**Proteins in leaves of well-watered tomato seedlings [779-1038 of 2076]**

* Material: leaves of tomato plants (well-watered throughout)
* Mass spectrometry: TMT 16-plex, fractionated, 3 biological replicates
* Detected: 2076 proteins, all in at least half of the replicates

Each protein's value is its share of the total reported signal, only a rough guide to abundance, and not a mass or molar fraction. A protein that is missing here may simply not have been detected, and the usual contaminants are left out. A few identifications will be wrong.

779. Cyanobacterial aminoacyl-tRNA synthetase CAAD domain-containing protein (A0A3Q7J7K2); 350 ppm
780. Glycine cleavage system H protein (ADH11A4a); 350 ppm
781. Uncharacterized protein (LOC101245163); 350 ppm
782. alpha-1,2-Mannosidase (LOC101264908); 350 ppm
783. N-acetylglutamate kinase (NAGK); 350 ppm
784. 14-3-3 protein 2 (TFT2); 350 ppm
785. Uroporphyrinogen decarboxylase (LOC101250511); 350 ppm
786. Protein disulfide-isomerase (LOC101257163); 350 ppm
787. Inositol-1-monophosphatase (A0A3Q7F153); 350 ppm
788. Cysteine synthase (LOC101255033); 350 ppm
789. Geranylgeranyl diphosphate synthase (GGPS); 350 ppm
790. 60S ribosomal protein L7 (LOC101261844); 350 ppm
791. Thioredoxin domain-containing protein (A0A3Q7GB48); 350 ppm
792. Molybdopterin biosynthesis protein CNX1 (LOC101253012); 350 ppm
793. Thylakoid lumenal 15 kDa protein 1, chloroplastic (A0A3Q7H0S6); 350 ppm
794. Bacterial surface antigen (D15) domain-containing protein (A0A3Q7HX94); 340 ppm
795. 5-methyltetrahydropteroyltriglutamate--homocysteine S-methyltransferase (A0A3Q7E9H1); 340 ppm
796. 6-phosphogluconate dehydrogenase, decarboxylating (LOC101263001); 340 ppm
797. Putative uncoupling protein (UCP); 340 ppm
798. Pectinesterase inhibitor domain-containing protein (A0A3Q7G9Z0); 340 ppm
799. histidine--tRNA ligase (A0A3Q7FSY4); 340 ppm
800. Peroxidase (cevi16); 340 ppm
801. FAD/NAD(P)-binding domain-containing protein (LOC101263978); 340 ppm
802. L-ascorbate oxidase homolog (LOC101252344); 340 ppm
803. Nudix hydrolase domain-containing protein (A0A3Q7HQL1); 340 ppm
804. Carboxypeptidase (A0A3Q7EST9); 340 ppm
805. Glutathione reductase (A0A3Q7I8A0); 340 ppm
806. adenine phosphoribosyltransferase (A0A3Q7H1L7); 340 ppm
807. Protein kinase domain-containing protein (A0A3Q7FPM6); 340 ppm
808. NAD-dependent epimerase/dehydratase domain-containing protein (A0A3Q7E9J6); 340 ppm
809. Anaerobic nitrite reductase HB2 (HB2); 340 ppm
810. Glycine-rich protein (A0A3Q7IA04); 340 ppm
811. Branched-chain-amino-acid aminotransferase-like protein 1 (A0A3Q7F7J3); 340 ppm
812. Translation initiation factor IF-3 (LOC101248589); 340 ppm
813. Uncharacterized protein (LOC101261389); 340 ppm
814. Histone H2A (A0A3Q7I643); 340 ppm
815. Proton pump-interactor 1 (LOC101256399); 340 ppm
816. Uncharacterized protein (LOC101246947); 340 ppm
817. Heat shock 70 kDa protein 17 (A0A3Q7I6P6); 330 ppm
818. Cytochrome P450 97B2, chloroplastic (LOC101257962); 330 ppm
819. Photosynthetic NDH subcomplex B 4 (LOC101254767); 330 ppm
820. ribose-5-phosphate isomerase (LOC101260137); 330 ppm
821. Thioredoxin-like fold domain-containing protein (A0A3Q7GXS6); 330 ppm
822. MHD domain-containing protein (LOC101252774); 330 ppm
823. N-carbamoylputrescine amidase (CPA); 330 ppm
824. glutathione transferase (LOC101253468); 330 ppm
825. Alpha-glucosidase (LOC101254891); 330 ppm
826. arginine--tRNA ligase (LOC101261392); 330 ppm
827. Apyrase (LOC101250072); 330 ppm
828. MD-2-related lipid-recognition domain-containing protein (LOC101249001); 330 ppm
829. Nucleoid-associated protein (LOC101251012); 330 ppm
830. Aminotransferase class I/classII domain-containing protein (LOC101251438); 330 ppm
831. WRKY domain-containing protein (A0A3Q7I011); 330 ppm
832. Ribosomal protein L5 eukaryotic C-terminal domain-containing protein (A0A3Q7GMM2); 330 ppm
833. Cytochrome P450 (A0A3Q7HFI6); 330 ppm
834. Expansin (exp11); 330 ppm
835. Pto-interacting protein 1 (PTI1); 330 ppm
836. 3-hydroxyisobutyryl-CoA hydrolase (A0A3Q7GEV3); 330 ppm
837. DNA/RNA-binding protein Alba-like domain-containing protein (A0A3Q7G8C8); 330 ppm
838. DUF642 domain-containing protein (LOC101245049); 330 ppm
839. S-adenosylmethionine synthase 1 (SAM1/SAM2); 330 ppm
840. PPIase cyclophilin-type domain-containing protein (LOC101257251); 330 ppm
841. Ribosomal protein L15 (A0A3Q7HQH0); 330 ppm
842. Probable xyloglucan endotransglucosylase/hydrolase 1 (XTH1); 330 ppm
843. Ribulose bisphosphate carboxylase/oxygenase activase, chloroplastic (LOC101250725); 330 ppm
844. Fibronectin type III-like domain-containing protein (Arf/Xyl1); 330 ppm
845. Uncharacterized protein (A0A3Q7GL64); 330 ppm
846. Methyltransferase PMT26 (LOC101264521); 330 ppm
847. Phospho-2-dehydro-3-deoxyheptonate aldolase 1, chloroplastic (P37215); 330 ppm
848. Acid beta-fructofuranosidase (TIV1); 330 ppm
849. Eukaryotic translation initiation factor 3 subunit A (A0A3Q7HZS6); 320 ppm
850. Peptidyl-tRNA hydrolase (LOC101260616); 320 ppm
851. Phytocyanin domain-containing protein (LOC101244634); 320 ppm
852. Histone H1 (P37218); 320 ppm
853. Carboxypeptidase (A0A3Q7H2W6); 320 ppm
854. Factor of DNA methylation 1-5/IDN2 domain-containing protein (LOC101244470); 320 ppm
855. NAD(P)H dehydrogenase (quinone) (LOC101245803); 320 ppm
856. Thioredoxin domain-containing protein (LOC101249435); 320 ppm
857. Import inner membrane translocase subunit (LOC101251760); 320 ppm
858. Uncharacterized protein (LOC101255164); 320 ppm
859. Sec-independent protein translocase protein TATA, chloroplastic (A0A3Q7EM50); 320 ppm
860. Chitin-binding type-1 domain-containing protein (LOC101267358); 320 ppm
861. Photosystem II reaction center Psb28 protein (LOC101245880); 320 ppm
862. 14-3-3 protein 6 (TFT6); 320 ppm
863. Tocopherol cyclase (LOC101263925); 320 ppm
864. Calcium-dependent protein kinase 3 (A0A3Q7HI61); 320 ppm
865. Tetraspanin-3 (A0A3Q7H3D9); 320 ppm
866. Aminopeptidase (LOC101250430); 320 ppm
867. Transmembrane protein 87A (A0A3Q7JAF5); 320 ppm
868. 30S ribosomal protein S17, chloroplastic (LOC101264910); 320 ppm
869. 30S ribosomal protein S15, chloroplastic (LOC101257430); 320 ppm
870. Uncharacterized protein (LOC101268460); 320 ppm
871. SEC7 domain-containing protein (A0A3Q7GH03); 320 ppm
872. Fatty acid hydroperoxide lyase, chloroplastic (HPL); 320 ppm
873. Plasma membrane ATPase (LHA4); 320 ppm
874. D-3-phosphoglycerate dehydrogenase (LOC101266918); 310 ppm
875. Small ribosomal subunit protein eS25 (RPS25); 310 ppm
876. X8 domain-containing protein (LOC101246798); 310 ppm
877. Alpha/beta hydrolase fold-3 domain-containing protein (LOC101244417); 310 ppm
878. Purple acid phosphatase (A0A3Q7IRE3); 310 ppm
879. dihydroxy-acid dehydratase (LOC101264707); 310 ppm
880. RRM domain-containing protein (LOC101264892); 310 ppm
881. Protein kinase domain-containing protein (LOC543567); 310 ppm
882. AAA+ ATPase domain-containing protein (A0A3Q7GJQ1); 310 ppm
883. ACB domain-containing protein (LOC101245975); 310 ppm
884. Translation elongation factor EF1B beta/delta subunit guanine nucleotide exchange domain-containing protein (DDTFR10); 310 ppm
885. Nascent polypeptide-associated complex subunit beta (A0A3Q7HZQ6); 310 ppm
886. 4-alpha-glucanotransferase (LOC101250983); 310 ppm
887. Small ubiquitin-related modifier (A0A3Q7I7L9); 310 ppm
888. Uncharacterized protein (LOC101245117); 310 ppm
889. Tubulin alpha chain (A0A3Q7H126); 310 ppm
890. Protein RESISTANCE TO PHYTOPHTHORA 1, chloroplastic (LOC101259047); 310 ppm
891. Amine oxidase domain-containing protein (CRTISO-L1); 310 ppm
892. Dihydrolipoamide acetyltransferase component of pyruvate dehydrogenase complex (A0A3Q7IT31); 310 ppm
893. Succinate--CoA ligase [ADP-forming] subunit alpha-1, mitochondrial (SCOA); 310 ppm
894. Malic enzyme (A0A3Q7EKQ6); 310 ppm
895. Rhodanese domain-containing protein (A0A3Q7F5X4); 310 ppm
896. DUF4283 domain-containing protein (A0A3Q7F1Z4); 310 ppm
897. TATA-binding protein interacting (TIP20) domain-containing protein (A0A3Q7F9Q3); 310 ppm
898. NADH dehydrogenase [ubiquinone] flavoprotein 1, mitochondrial (LOC101268050); 310 ppm
899. Carbonic anhydrase (ca1); 310 ppm
900. Tetratricopeptide repeat-like domain-containing protein (LOC101262497); 310 ppm
901. Gfo/Idh/MocA-like oxidoreductase N-terminal domain-containing protein (LOC101248809); 310 ppm
902. GST N-terminal domain-containing protein (DHAR1); 310 ppm
903. NADH-cytochrome b5 reductase (LOC101262269); 310 ppm
904. VOC domain-containing protein (A0A3Q7JRP8); 300 ppm
905. Rieske domain-containing protein (LOC101252762); 300 ppm
906. Transmembrane protein (A0A3Q7IBU1); 300 ppm
907. 14-3-3 protein 1 (TFT1); 300 ppm
908. Pectinesterase inhibitor domain-containing protein (A0A3Q7HM40); 300 ppm
909. Ribulose bisphosphate carboxylase/oxygenase activase, chloroplastic (LOC101250491); 300 ppm
910. 14-3-3 protein 8 (TFT8); 300 ppm
911. Uncharacterized protein (A0A3Q7I4I8); 300 ppm
912. Prefoldin subunit 2 (LOC101246254); 300 ppm
913. Systemin (P27058); 300 ppm
914. Beta-hexosaminidase (LOC101253853); 300 ppm
915. Carboxypeptidase (LOC101250880); 300 ppm
916. MHD domain-containing protein (LOC101253335); 300 ppm
917. Thioredoxin domain-containing protein (LOC101268617); 300 ppm
918. SOUL heme-binding family protein (A0A3Q7IMP4); 300 ppm
919. Tryptophan synthase (LOC101256529); 300 ppm
920. Methyltransferase (LOC101246361); 300 ppm
921. Ycf3-interacting protein 1, chloroplastic (LOC101259586); 300 ppm
922. transketolase (LOC101265735); 300 ppm
923. Aconitate hydratase (LOC101248455); 300 ppm
924. Subtilisin-like protease SBT1.7 (A0A3Q7HKM1); 300 ppm
925. Peroxidase (CEVI-1); 300 ppm
926. NADH dehydrogenase [ubiquinone] iron-sulfur protein 4, mitochondrial (LOC101264166); 300 ppm
927. Plastid lipid associated protein CHRC (ChrC); 300 ppm
928. KH type-2 domain-containing protein (LOC101257282); 300 ppm
929. MEP cytidylyltransferase (A0A3Q7ER22); 300 ppm
930. 60S ribosomal protein L32 (A0A3Q7F2B5); 300 ppm
931. Pyruvate kinase (A0A3Q7IT40); 300 ppm
932. Dynamin-related protein 1E (A0A3Q7EJ96); 290 ppm
933. Catalase isozyme 1 (CAT1); 290 ppm
934. S-adenosylmethionine transporter (A0A3Q7G5E9); 290 ppm
935. Inosine-5-monophosphate dehydrogenase (LOC101266279); 290 ppm
936. Pinin/SDK/MemA protein domain-containing protein (LOC101248146); 290 ppm
937. Cytochrome b5 heme-binding domain-containing protein (A0A3Q7HCN1); 290 ppm
938. NAD(P)H-quinone oxidoreductase subunit K, chloroplastic (ndhK); 290 ppm
939. NAD(P)-binding domain-containing protein (LOC101260462); 290 ppm
940. Xyloglucan endotransglucosylase/hydrolase (XET4); 290 ppm
941. H15 domain-containing protein (A0A3Q7FUU1); 290 ppm
942. Leucine-rich repeat-containing N-terminal plant-type domain-containing protein (A0A3Q7HYH0); 290 ppm
943. superoxide dismutase (LOC101248277); 290 ppm
944. Thioredoxin domain-containing protein (LOC101255936); 290 ppm
945. Uncharacterized protein (LOC101249214); 290 ppm
946. CP12 domain-containing protein (LOC101268314); 290 ppm
947. Protein CONSERVED IN THE GREEN LINEAGE AND DIATOMS 27, chloroplastic (LOC101254550); 290 ppm
948. Uncharacterized protein (LOC101263865); 290 ppm
949. Uncharacterized protein (A0A3Q7GAZ9); 290 ppm
950. SAM domain-containing protein (A0A3Q7FK03); 290 ppm
951. 2-isopropylmalate synthase (IPMS2); 290 ppm
952. Peptidase M48 domain-containing protein (A0A3Q7FFV2); 290 ppm
953. Glyceraldehyde-3-phosphate dehydrogenase (LOC101264004); 290 ppm
954. Cytochrome P450 (A0A3Q7H9W3); 290 ppm
955. ABC transmembrane type-1 domain-containing protein (A0A3Q7FF40); 290 ppm
956. GDSL esterase/lipase APG (A0A3Q7FVV5); 290 ppm
957. V-type proton ATPase subunit H (A0A3Q7HZQ4); 290 ppm
958. Bacterial surface antigen (D15) domain-containing protein (A0A3Q7G9C8); 290 ppm
959. Protease Do-like 5, chloroplastic (LOC101249390); 290 ppm
960. RRM domain-containing protein (A0A3Q7F9R0); 290 ppm
961. SH3 domain-containing protein (LOC101244533); 290 ppm
962. AMP-dependent synthetase/ligase domain-containing protein (LOC101244443); 290 ppm
963. Cysteine protease (A0A3Q7GBL5); 290 ppm
964. Osmotin-like protein NP24-I (NP24-I/TPM-1); 290 ppm
965. Arginine biosynthesis bifunctional protein ArgJ, chloroplastic (LOC101265059); 280 ppm
966. Patatin (LOC101249694); 280 ppm
967. Chloroplast-specific ribosomal protein (LOC544268); 280 ppm
968. Ribosome-binding factor A, chloroplastic (LOC101268810); 280 ppm
969. RRM domain-containing protein (LOC101261352); 280 ppm
970. Uncharacterized protein (A0A3Q7ISY0); 280 ppm
971. 50S ribosomal protein L22, chloroplastic (A0A3Q7HUP2); 280 ppm
972. Mitochondrial import inner membrane translocase subunit TIM17-2-like (A0A3Q7H490); 280 ppm
973. protein-synthesizing GTPase (A0A3Q7JFK3); 280 ppm
974. Xyloglucan endotransglucosylase/hydrolase (XTH7); 280 ppm
975. t-SNARE coiled-coil homology domain-containing protein (A0A3Q7IL48); 280 ppm
976. Vesicle-fusing ATPase (A0A3Q7FAZ1); 280 ppm
977. CBS domain-containing protein (LOC101251498); 280 ppm
978. SET domain-containing protein (A0A3Q7GEZ4); 280 ppm
979. aspartate-semialdehyde dehydrogenase (LOC101258686); 280 ppm
980. Uncharacterized protein (A0A3Q7FB67); 280 ppm
981. Starch synthase III (LOC100316882); 280 ppm
982. Glycoside hydrolase family 5 domain-containing protein (LOC101250382); 280 ppm
983. Transmembrane protein (LOC101263786); 280 ppm
984. Cysteine proteinase 3 (CYP-3); 280 ppm
985. Aldose 1-epimerase (LOC101249166); 280 ppm
986. Peroxisomal membrane protein 11C (LOC101261748); 280 ppm
987. Uncharacterized protein (A0A3Q7IAP9); 280 ppm
988. Proteasome subunit alpha type (LOC101247093); 280 ppm
989. Thioredoxin domain-containing protein (LOC101248098); 270 ppm
990. phosphoenolpyruvate carboxylase (A0A3Q7J5K6); 270 ppm
991. Aldehyde dehydrogenase domain-containing protein (LOC101247788); 270 ppm
992. Glycosyltransferase (A0A3Q7GRX5); 270 ppm
993. Uncharacterized protein (A0A3Q7JDN9); 270 ppm
994. Mitochondrial import receptor subunit TOM7-1 (LOC101253699); 270 ppm
995. Proteasome subunit beta (LOC101250118); 270 ppm
996. Protein COFACTOR ASSEMBLY OF COMPLEX C SUBUNIT B CCB1, chloroplastic (LOC101248341); 270 ppm
997. Very-long-chain (3R)-3-hydroxyacyl-CoA dehydratase (LOC101245050); 270 ppm
998. Pectate lyase (LOC101252082); 270 ppm
999. Clathrin heavy chain (A0A3Q7GJG3); 270 ppm
1000. CN hydrolase domain-containing protein (LOC101266793); 270 ppm
1001. Plant heme peroxidase family profile domain-containing protein (LOC101264282); 270 ppm
1002. Activator of Hsp90 ATPase AHSA1-like N-terminal domain-containing protein (LOC101256232); 270 ppm
1003. Calreticulin (A0A3Q7ENN1); 270 ppm
1004. Branched-chain-amino-acid aminotransferase (LOC101245812); 270 ppm
1005. indole-3-glycerol-phosphate synthase (A0A3Q7GED7); 270 ppm
1006. RRM domain-containing protein (LOC544064); 270 ppm
1007. Methyltransferase (LOC101258783); 270 ppm
1008. Small ribosomal subunit protein uS8c (rps8); 270 ppm
1009. Phosphotransferase (hxk1); 270 ppm
1010. glycine--tRNA ligase (LOC101256217); 270 ppm
1011. Glucan endo-1,3-beta-D-glucosidase (Q`b); 270 ppm
1012. Tr-type G domain-containing protein (LOC101254504); 270 ppm
1013. Acyl-[acyl-carrier-protein] desaturase (A0A3Q7GWB4); 270 ppm
1014. Uncharacterized protein (LOC101248784); 270 ppm
1015. Thylakoid soluble phosphoprotein (LOC101259757); 270 ppm
1016. AAA+ ATPase domain-containing protein (A0A3Q7H4V9); 270 ppm
1017. Bacterial Ig-like domain-containing protein (LOC101255285); 270 ppm
1018. Lactoylglutathione lyase (LOC101259466); 270 ppm
1019. ABC transporter domain-containing protein (ABCG11); 270 ppm
1020. Cysteine proteinase inhibitor (LOC101249175); 270 ppm
1021. Plasmamembrane intrinsic protein 12 (PIP1); 270 ppm
1022. Pectinesterase inhibitor domain-containing protein (LOC101247841); 270 ppm
1023. EF-hand domain-containing protein (LOC101265816); 260 ppm
1024. oxoglutarate dehydrogenase (succinyl-transferring) (LOC101264112); 260 ppm
1025. Pectate lyase (LOC101254639); 260 ppm
1026. Uncharacterized protein (LOC101267652); 260 ppm
1027. Uncharacterized protein (LOC101243677); 260 ppm
1028. 4-hydroxy-4-methyl-2-oxoglutarate aldolase (LOC101250931); 260 ppm
1029. Heat shock 70 kDa protein, mitochondrial (LOC101244620); 260 ppm
1030. Phospholipase A1 (A0A3Q7F576); 260 ppm
1031. ATP-dependent Clp protease proteolytic subunit (LOC101256043); 260 ppm
1032. Large ribosomal subunit protein uL23cz/uL23cy (rpl23-A); 260 ppm
1033. PLAT domain-containing protein (A0A3Q7ERB4); 260 ppm
1034. Nucleobase-ascorbate transporter 6 (Per1); 260 ppm
1035. Uncharacterized protein (A0A3Q7F9H3); 260 ppm
1036. dihydrolipoyllysine-residue succinyltransferase (LOC101268590); 260 ppm
1037. Prolycopene isomerase, chloroplastic (CRTISO); 260 ppm
1038. glutathione transferase (A0A3Q7GRY0); 260 ppm